NAPS 36:2

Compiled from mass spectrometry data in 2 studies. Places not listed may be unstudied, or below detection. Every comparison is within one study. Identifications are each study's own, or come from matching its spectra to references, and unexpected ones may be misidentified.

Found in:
* entorhinal cortex (Mus musculus): 1 study
* primary visual cortex (Mus musculus): 1 study
* heart (Mus musculus): 1 study